Kansl2 KAT8 regulatory NSL complex subunit 2, Mus musculus [Q8BQR4]

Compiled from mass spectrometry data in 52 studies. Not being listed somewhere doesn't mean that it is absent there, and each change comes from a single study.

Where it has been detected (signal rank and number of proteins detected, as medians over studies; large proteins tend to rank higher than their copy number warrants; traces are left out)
  MIN6 cells — no. 1500 of 8300 (1 study)
  naive CD4+ T cells — no. 2300 of 4500 (1 study)
  spermatogonia — no. 2400 of 4600 (1 study)
  pluripotent stem cells — no. 2900 of 7000 (1 study)
  E0771 cells — no. 3100 of 6000 (1 study)
  blood progenitor cells — no. 3700 of 8300 (1 study)
  CD4+ T cells — no. 3700 of 7400 (3 studies, 3600 to 5200)
  ML-1 cells — no. 3800 of 7000 (1 study)
  microglia — no. 3800 of 6700 (4 studies, 3200 to 4800)
  NIH-3T3 cells — no. 3900 of 6800 (1 study)
  glomerulus — no. 3800 of 6300 (1 study)
  CD8+ T cells — no. 4300 of 7900 (1 study)
  somites — no. 4300 of 7800 (1 study)
  posterior presomitic mesoderm — no. 4400 of 7800 (1 study)
  B cells — no. 4300 of 7200 (2 studies, 3900 to 4700)
  spinal cord stem cell cultures — no. 4400 of 7700 (1 study)
  Neuro-2a cells — no. 4300 of 7200 (2 studies, 4100 to 4500)
  J774A.1 cells — no. 3900 of 5900 (1 study)
  IMG microglial cells — no. 4800 of 8300 (1 study)
  embryonic stem cells — no. 4300 of 6800 (7 studies, 2300 to 5600)
  lung — no. 4200 of 6300 (1 study)
  hematopoietic progenitor cells — no. 4400 of 6600 (1 study)
  neural progenitor cells — no. 4300 of 6300 (1 study)
  anterior presomitic mesoderm — no. 4800 of 7800 (1 study)
  Th2 cells — no. 4800 of 7100 (1 study)
  hepatoma cells — no. 5300 of 8600 (1 study)
  glomeruli — no. 5800 of 9700 (1 study)
  embryonic fibroblasts — no. 6100 of 8800 (1 study)

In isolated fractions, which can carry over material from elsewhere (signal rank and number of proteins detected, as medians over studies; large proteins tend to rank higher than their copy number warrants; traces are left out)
  C2C12 cells, nucleus — no. 1300 of 5800 (1 study)
  pluripotent stem cells, chromatin — no. 1500 of 5600 (1 study)
  embryonic stem cells, nucleus — no. 1700 of 6700 (1 study)

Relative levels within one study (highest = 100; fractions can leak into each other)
  microglia 100, BV-2 cells 11, cultured microglia 8
  fractions of neural stem cells: nucleus 100, whole 34, cytosol 22

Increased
  LPS (6 h) vs untreated [immortalized mouse macrophages (wild type)]: 3.4× (n=3)
  LPS (24 h) vs untreated [immortalized mouse macrophages (wild type)]: 2.9× (n=3)
  osmotic stress (sucrose 450 mosm/L, 24 h) vs control medium, both mock transfected [mouse embryonic fibroblast (MEF) cells]: 1.9× (n=5)
  osmotic stress (sucrose 450 mosm/L, 24 h) vs control medium, both Bpgm knockdown [mouse embryonic fibroblast (MEF) cells]: 1.7× (n=5)
  early pachytene vs zygotene spermatocytes [sorted male germ cells from mouse testis]: 1.7× (n=3)

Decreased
  anti-CD40 (40 h) vs naive [B cells purified from lymph nodes of adult C57BL/6 mice]: 5.2× (n=3)
  anti-CD40 + IL-4 (40 h) vs naive [B cells purified from lymph nodes of adult C57BL/6 mice]: 5.1× (n=3)
  anti-IgM (40 h) vs naive [B cells purified from lymph nodes of adult C57BL/6 mice]: 4.3× (n=3)
  anti-IgM + anti-CD40 (40 h) vs naive [B cells purified from lymph nodes of adult C57BL/6 mice]: 5.4× (n=3); this study has 2 more such comparisons
  CYLD-deficient vs wild-type, day 3 of reprogramming [mouse embryonic fibroblasts and early iPSC colonies during reprogramming with Yamanaka factors]: 2× (n=3)
  day 3 vs day 0 of reprogramming, CYLD-deficient [mouse embryonic fibroblasts and early iPSC colonies during reprogramming with Yamanaka factors]: 2.7× (n=3)
  200 nM halofuginone (5 h) vs untreated, in eIF2α S/S cells [mouse embryonic fibroblasts with wild-type eIF2α (S/S)]: 1.4× (n=2)
  anti-THSD7A IgG vs control IgG, in wild-type mice [isolated glomeruli of mice]: 1.6× (n=7)
  IgE and IL-4 vs untreated [cultured primary mouse mast cells]: 1.8× (n=4)
  IgE and IL-33 vs untreated [cultured primary mouse mast cells]: 1.6× (n=4)
  IL-4 and IL-33 vs untreated [cultured primary mouse mast cells]: 1.7× (n=4)
  IgE, IL-4 and IL-33 vs untreated [cultured primary mouse mast cells]: 2.2× (n=4)
  early diplotene vs late pachytene spermatocytes [sorted male germ cells from mouse testis]: 2× (n=3)

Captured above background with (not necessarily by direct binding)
  wild-type Emu enhancer bait vs Emu enhancer with reversed CORE sequence bait [DNA pull-downs from nuclear extracts of mouse 38B9 pre-B lymphoma cells]: 2.1× (n=6)
  HA-IKZF1 wild-type pull-down vs control cells pull-down [anti-HA pull-downs from mouse B3 pre-B cells]: quantified only in IKZF1 wild type (n=3)
  anti-PER2 immunoprecipitation vs IgG control, wild-type extract [immunoprecipitates from liver nuclear extracts of mice]: quantified only in PER2 IP wild-type (n=2)

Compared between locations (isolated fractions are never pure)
  nucleus vs whole cell input [mouse neural stem cells]: 3× higher (n=4)
  nucleus vs cytosol [mouse neural stem cells]: 4.4× higher (n=4)

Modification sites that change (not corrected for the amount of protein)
  T131 phosphorylation (Q8BQR4): JAK2 V617F vs wild-type JAK2, both untreated [mouse Ba/F3 pro-B cells expressing JAK2]: quantified only in WT untreated (n=4)
  T17 phosphorylation (Q8BQR4): Fgfr2 lacking exon 18 overexpression vs GFP [mouse NMuMG mammary epithelial cells stably expressing the indicated construct]: 1.6× lower (n=4)